## Short chain dehydrogenase, putative (Tc00.1047053508297.50), Trypanosoma cruzi

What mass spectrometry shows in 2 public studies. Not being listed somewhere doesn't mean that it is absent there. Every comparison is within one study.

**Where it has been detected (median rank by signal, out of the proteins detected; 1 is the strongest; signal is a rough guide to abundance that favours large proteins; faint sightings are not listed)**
- cultured cells [no. 500 of 1900 (1 study)]
- epimastigotes [no. 1400 of 7500 (1 study)]
- cultured cells [no. 730 of 1900 (1 study)]
- trypomastigotes [no. 990 of 3400 (1 study)]
- amastigotes [no. 2300 of 4700 (1 study)]